== GLYMA_20G233000, Seed maturation protein PM34, Glycine max ==

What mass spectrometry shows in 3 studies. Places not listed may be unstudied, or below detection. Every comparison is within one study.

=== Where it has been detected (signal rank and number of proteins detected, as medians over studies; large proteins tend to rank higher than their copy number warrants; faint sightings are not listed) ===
  radicle — rank 31 of 3100 (1 study)
  tofu — rank 34 of 1300 (1 study)
  soy milk — rank 59 of 160 (1 study)

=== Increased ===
  radicles of germinating soybean seeds | 50 mM CaCl2 vs water | 1.7x (n=3)